# Mus musculus Gmfg – Glia maturation factor gamma

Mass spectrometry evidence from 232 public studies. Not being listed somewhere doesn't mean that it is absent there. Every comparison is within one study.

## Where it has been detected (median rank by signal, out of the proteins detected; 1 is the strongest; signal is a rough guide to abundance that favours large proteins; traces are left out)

peritoneal macrophages | rank 220 of 6800 (1 study)
Hoxb8-derived neutrophils | rank 240 of 3900 (1 study)
bone marrow neutrophils | rank 280 of 4000 (3 studies, 250 to 350)
thymus | rank 390 of 7800 (3 studies, 330 to 730)
hematopoietic progenitor cells | rank 380 of 6600 (1 study)
monocytic MDSCs | rank 210 of 1900 (1 study)
splenic red pulp macrophages | rank 390 of 6400 (1 study)
peritoneal exudate cells | rank 340 of 4700 (1 study)
bone marrow monocytes | rank 330 of 4100 (1 study)
lung neutrophils | rank 330 of 4000 (2 studies, 180 to 480)
CD4+ T cells | rank 410 of 6100 (9 studies, middle half 330 to 810)
bone marrow | rank 410 of 6200 (3 studies, 320 to 1000)
spleen T cells | rank 340 of 3300 (1 study)
peritoneal mast cells | rank 440 of 4700 (1 study)
forearm bone | rank 530 of 6400 (1 study)
pelvis | rank 530 of 6100 (1 study)
γδT17 cells | rank 540 of 6100 (1 study)
femur | rank 550 of 6200 (1 study)
blood progenitor cells | rank 640 of 8300 (1 study)
bone marrow pro/pre-B cells | rank 450 of 4200 (1 study)
pre-B cells | rank 390 of 3000 (2 studies, 180 to 600)
B cells | rank 490 of 4700 (2 studies, 300 to 690)
preMegE bone marrow progenitors | rank 470 of 4200 (1 study)
blood myeloid cells | rank 600 of 6000 (1 study)
calvaria | rank 570 of 4600 (1 study)
activated splenocytes | rank 620 of 5000 (1 study)
Hoxb8 progenitor cells | rank 680 of 4800 (1 study)
blood basophils | rank 600 of 3700 (1 study)
splenic CD4+ T cells | rank 410 of 1700 (1 study)
T cells | rank 730 of 5100 (4 studies, 550 to 1100)
Hoxb8-derived macrophages | rank 740 of 5100 (2 studies, 440 to 1000)
macrophages | rank 770 of 5500 (2 studies, 430 to 1100)
myeloid-derived suppressor cells | rank 190 of 340 (1 study)
microglia | rank 830 of 6100 (8 studies, middle half 690 to 950)
cytotoxic T cells | rank 870 of 6600 (5 studies, 480 to 1200)
CD8+ T cells | rank 870 of 6500 (14 studies, middle half 460 to 1500)
activated T cells | rank 520 of 2300 (1 study)
preCFU-E bone marrow progenitors | rank 730 of 4400 (1 study)
marginal zone B cells | rank 780 of 4900 (1 study)
spinal cord macrophages | rank 1000 of 8400 (1 study)
splenic marginal zone B cells | rank 780 of 4900 (1 study)
bone marrow myeloid cells | rank 200 of 300 (1 study)
bone marrow stromal cells | rank 330 of 800 (1 study)
bone marrow-derived macrophages | rank 850 of 5100 (11 studies, middle half 620 to 1300)
leukemia stem cells | rank 940 of 6100 (2 studies, 330 to 1500)
natural killer cells | rank 820 of 4600 (2 studies)
synovial fluid | rank 550 of 2000 (1 study)
bone marrow-derived dendritic cells (Mus musculus with Murine coronavirus) | rank 650 of 2600 (1 study)
LSK hematopoietic stem and progenitor cells | rank 510 of 1500 (1 study)
Th17 cells | rank 900 of 4600 (2 studies, 730 to 1100)
fetal liver HSPCs | rank 830 of 3800 (1 study)
preosteoclasts | rank 1000 of 5600 (1 study)
naive CD4+ T cells | rank 680 of 2300 (2 studies, 490 to 870)
Hoxb8-FL cells | rank 730 of 2600 (1 study)
bone marrow-derived dendritic cells | rank 790 of 2900 (2 studies, 710 to 870)
cultured microglia | rank 1300 of 7000 (1 study)
J774A.1 cells | rank 1200 of 5900 (1 study)
T-cell blasts | rank 1000 of 4100 (1 study)
spleen B cells | rank 1300 of 5900 (2 studies, 880 to 1700)
BV-2 cells | rank 1500 of 8100 (1 study)
hematopoietic stem cells | rank 670 of 1500 (3 studies, 360 to 1400)
spleen | rank 1400 of 6600 (11 studies, middle half 810 to 1900)
AML cells | rank 1400 of 5600 (1 study)
kidney abscess (Mus musculus with Staphylococcus aureus) | rank 850 of 2100 (1 study)
alveolar macrophages | rank 1200 of 4000 (1 study)
liver sinusoidal endothelial cells | rank 1600 of 6500 (1 study)
immortalized bone marrow-derived macrophages | rank 1400 of 3900 (4 studies, 510 to 2900)
naive CD8+ T cells | rank 1500 of 4700 (2 studies, 960 to 2100)
liver-recruited macrophages | rank 1600 of 4600 (1 study)
lymph node T cells | rank 2000 of 7000 (1 study)
gastruloids | rank 1800 of 5000 (1 study)
cecal contents (microbial community with Mus musculus) | rank 1100 of 1800 (1 study)
colon (Mus musculus with Citrobacter rodentium) | rank 1800 of 4700 (1 study)
Th2 cells | rank 2400 of 7100 (1 study)
immortalized macrophages | rank 1600 of 3400 (2 studies, 840 to 2400)
BMA3.1A7 cells | rank 2100 of 5500 (1 study)
lung tumor | rank 2100 of 5500 (1 study)
mast cells | rank 2300 of 6600 (1 study)
activated B cells | rank 2500 of 7800 (2 studies, 2400 to 2700)
kidney glomerulus | rank 2700 of 8800 (1 study)
pancreatic cancer organoids | rank 2100 of 5100 (1 study)
cortical GFP-negative cells | rank 1900 of 3900 (2 studies, 1600 to 2300)
colon | rank 2800 of 8200 (4 studies, 1800 to 5200)
induced regulatory T cells | rank 1900 of 3800 (1 study)
lineage-negative bone marrow cells | rank 2000 of 4000 (1 study)
lung | rank 2500 of 5800 (17 studies, middle half 1500 to 3300)
skin | rank 1700 of 2600 (2 studies, 1600 to 1800)
pluripotent stem cells | rank 2700 of 7000 (1 study)
bone marrow inflammatory monocytes | rank 2800 of 6700 (1 study)
subcutaneous white adipose tissue | rank 2800 of 6100 (3 studies, 2500 to 3300)
IMG microglial cells | rank 3200 of 7700 (2 studies, 2900 to 3500)
gonadal white adipocytes | rank 3200 of 7600 (1 study)
CGR8 cells | rank 2900 of 6000 (1 study)
glomerulus | rank 3300 of 7400 (2 studies, 1100 to 5500)
embryonic stem cells | rank 2900 of 5600 (5 studies, 1700 to 4100)
epididymal white adipose tissue | rank 2800 of 4800 (3 studies, 1900 to 4200)
pancreas | rank 3600 of 7900 (1 study)
neuroblastoma tumor | rank 3800 of 8200 (2 studies, 2500 to 5000)
liver | rank 3400 of 6200 (26 studies, middle half 2400 to 4300)
liver endothelial cells | rank 2800 of 4100 (1 study)
embryonic fibroblasts | rank 3900 of 7600 (2 studies, 3600 to 4200)
RAW264.7 cells | rank 3300 of 5300 (3 studies, 1100 to 3700)
paw skin | rank 3800 of 6900 (2 studies, 3700 to 3900)
colon epithelial cells | rank 3900 of 7300 (2 studies, 3600 to 4200)
subcutaneous adipose tissue | rank 3600 of 6200 (2 studies, 2200 to 5100)
N9 microglia | rank 3700 of 6300 (1 study)
adipose tissue | rank 3800 of 6500 (1 study)
intestine | rank 4200 of 7800 (2 studies, 3700 to 4700)
sciatic nerve | rank 4100 of 7100 (2 studies, 3300 to 4800)
diaphragm | rank 3800 of 6100 (1 study)
distal colon | rank 3900 of 6000 (1 study)
skeletal muscle | rank 4400 of 7500 (2 studies, 4300 to 4400)
thoracic aorta | rank 4600 of 7900 (1 study)
visceral adipose tissue | rank 4900 of 8700 (1 study)
ileum | rank 4100 of 6100 (1 study)
MutuDC cells | rank 4200 of 6400 (1 study)
proximal colon | rank 4100 of 5900 (1 study)
cortex | rank 4600 of 6700 (1 study)
glomeruli | rank 5700 of 9700 (1 study)
intestinal epithelial cells | rank 4900 of 7300 (1 study)
large intestine | rank 5100 of 7300 (1 study)
stomach | rank 5400 of 8000 (2 studies, 5000 to 5800)

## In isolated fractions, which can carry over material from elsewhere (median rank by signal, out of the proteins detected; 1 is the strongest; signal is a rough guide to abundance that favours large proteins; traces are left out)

bone marrow neutrophils, neutrophil extracellular traps | rank 180 of 4600 (1 study)
bone marrow, cytoplasm | rank 270 of 7300 (1 study)
bone marrow neutrophils, neutrophil extracellular traps (Mus musculus with SFTS virus) | rank 230 of 4200 (1 study)
cytotoxic T cells, culture medium | rank 110 of 1000 (1 study)
T-cell blasts, T-cell immunological synaptosomes | rank 350 of 3300 (1 study)
bone marrow, membranes | rank 630 of 8500 (1 study)
liver, extracellular matrix | rank 370 of 2800 (1 study)
lung, nuclear extract | rank 1800 of 7400 (1 study)

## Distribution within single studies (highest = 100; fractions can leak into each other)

thymus 100, spleen 49, lung 21
bone marrow 100, spleen 40, lung 26, subcutaneous white adipose tissue 26, down to liver 5

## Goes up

TLR9 ligand added vs none, in wild-type B cells stimulated with anti-IgM and anti-CD40, in splenic CD23+ B cells from mice, purified and stimulated in vitro: 2.6-fold (n=4)
TLR9 ligand added vs none, in Rock1 knockout B cells stimulated with anti-IgM and anti-CD40, in splenic CD23+ B cells from mice, purified and stimulated in vitro: 3.3-fold (n=4)
treated vs untreated, in distal colon of mice: 1.6-fold (n=8)
day 4 neutrophils vs day 0 progenitors, control cells, in neutrophils differentiated from mouse Hoxb8 cells for 4 days vs mouse Hoxb8 cell-derived progenitors, before differentiation: 3.5-fold (n=3)
liver-specific Uox knockout vs control, in kidney of mice with hepatocyte-specific Uox deletion and control mice: 2-fold (n=6)
CCl4 vs olive oil control, in liver of male C57BL/6 mice: 1.3-fold (n=3)
hepatocyte Tsc1 knockout with RagA GTP vs wild type, in livers of adult female mice after 24 h fasting: 1.5-fold (n=4)
C26 tumour-bearing cachexia vs PBS control, both vehicle-treated, in liver of adult male CD2F1 mice: 1.8-fold (n=4)
monocytic MDSC vs TAM, in purified monocytic myeloid-derived suppressor cells differentiated ex vivo from bone marrow of C57BL/6 mice vs ex vivo differentiated bone marrow-derived myeloid cells of C57BL/6 mice cultured in B16F0-MCSF conditioned medium: 2.6-fold (n=3)
CpG vs mock, in MutuDC dendritic cell line from mouse: 1.9-fold (n=3)
treated vs untreated, in proximal colon of mice: 1.9-fold (n=8)
Pkp2 conditional knockout vs control, in right ventricle of mice: 1.9-fold (n=5)
imiquimod with vehicle gel vs vehicle gel only, in back skin of adult mice: 3.4-fold (n=6)
4 weeks vs 1 week of age, in spleen of C57BL/6J mice: 1.8-fold (n=10)
proximal tubule megalin deletion vs Cre-negative control, before cardiac arrest and CPR, in 24 h urine collections from adult LRP2(fl/fl);apoE-Cre mice: 8.6-fold (n=2)

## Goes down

LPS + IL-4 stimulation vs naive, in primary B cells from mouse lymph nodes, activated in culture: 3.1-fold (n=3)
activated vs naive, in primary B cells from mouse lymph nodes: 4.6-fold (n=3)
LPS and IL-4 (24 h) vs naive, in CD19+ B cells sorted from lymph nodes of adult C57BL/6 mice: 3.2-fold (n=3)
anti-CD40 (40 h) vs naive, in B cells purified from lymph nodes of adult C57BL/6 mice: 2.1-fold (n=3)
anti-CD40 + IL-4 (40 h) vs naive, in B cells purified from lymph nodes of adult C57BL/6 mice: 6.5-fold (n=3)
anti-IgM (40 h) vs naive, in B cells purified from lymph nodes of adult C57BL/6 mice: 7.9-fold (n=3)
anti-IgM + anti-CD40 (40 h) vs naive, in B cells purified from lymph nodes of adult C57BL/6 mice: 11-fold (n=3); this study has 2 more such comparisons
Compound 27 Elovl1 inhibitor (7 days) vs vehicle, in membrane fraction of bone marrow cells from INR leukemic mice co-cultured with bone marrow endothelial cells: 3.1-fold (n=3)
CD3/CD28 activation for 24 h vs non-stimulated, empty vector, in primary CD4+ T cells from mice transduced with an empty vector: 2.5-fold (n=4)
CD3/CD28 activation for 48 h vs non-stimulated, empty vector, in primary CD4+ T cells from mice transduced with an empty vector: 4.9-fold (n=4)
CD3/CD28 stimulation for 48 h vs not stimulated, Foxk1 knockout, in CD8+ T cells from wild-type mice: 5.6-fold (n=4)
XO vs XX wild type, in female 1.8 XX mouse embryonic stem cells: 1.5-fold (n=6)
2i + LIF medium vs serum + LIF medium, in 46C mouse embryonic stem cells: 1.7-fold (n=2)
72 h vs 0 h, in mouse embryonic stem cell-derived gastruloids: 2.6-fold (n=3)
96 h vs 0 h, in mouse embryonic stem cell-derived gastruloids: 2.5-fold (n=3)
LPS (6 h) vs untreated, in immortalized mouse macrophages (wild type): 1.7-fold (n=3)
LPS (24 h) vs untreated, in immortalized mouse macrophages (wild type): 1.5-fold (n=3)
LPS (24 h) vs untreated, in MARCKS knockout cells, in immortalized mouse macrophages with CRISPR MARCKS knockout: 1.6-fold (n=3)
4 weeks vs 1 week of age, in liver of C57BL/6J mice: 3-fold (n=10)
IL-4 vs untreated, in cultured primary mouse mast cells: 2.6-fold (n=4)
IgE and IL-4 vs untreated, in cultured primary mouse mast cells: 2.4-fold (n=4)
IL-4 and IL-33 vs untreated, in cultured primary mouse mast cells: 1.9-fold (n=4)
IgE, IL-4 and IL-33 vs untreated, in cultured primary mouse mast cells: 3-fold (n=4)
APP NL-G-F knock-in vs wild type, 12 months old, in CD11b-positive microglia isolated from cerebrum of mice: 1.8-fold (n=3)
24 h activation with anti-CD3/CD28 vs resting, young mice, in naive CD4+ T cells purified from spleens of mice: 2.9-fold (n=3)
IFN-γ and LPS (24 h) vs untreated, in mouse RAW264.7 macrophage cell line: 4-fold (n=3, technical repeats)
zileuton vs vehicle gel, both with imiquimod, in back skin of adult mice: 1.7-fold (n=6)
cligosiban vs vehicle gel, both with imiquimod, in back skin of adult mice: 1.8-fold (n=6)
cold (5 °C) vs thermoneutral (30 °C), 3 weeks, in subcutaneous white adipose tissue of male C57BL/6J mice: 1.7-fold (n=5)
Stat3 S727 mutant vs wild type, in in vitro differentiated Th17 T cells from mouse: 1.7-fold (n=4)

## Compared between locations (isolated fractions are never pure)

kidney vs liver, ZT4, in Mus musculus nuclear extract: 1.7-fold lower (n=3)
kidney vs liver, ZT10, in Mus musculus nuclear extract: 3.2-fold lower (n=3)
abscess vs cortex, 4 days post infection, in Mus musculus: quantified only in Abscess 4 dpi (n=3)
lung vs kidney, in Mus musculus: quantified only in lung (n=3)
preCFU-E vs preMegE, both wild type, in Mus musculus: 1.7-fold lower (n=3)
TIS vs parental cell lysate, in Mus musculus T-cell blasts: 6.7-fold higher (n=3)
TIS vs parental cell lysate, in Mus musculus T-cell blasts: 3.9-fold higher (n=3)
thymus vs spleen, in Mus musculus: 1.8-fold higher (n=3)

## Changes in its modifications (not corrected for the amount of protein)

Y84 phosphotyrosine (Q9ERL7): Fgfr2 lacking exon 18 vs full-length Fgfr2, in mouse NMuMG mammary epithelial cells stably expressing the indicated construct: 3.1-fold higher (n=3)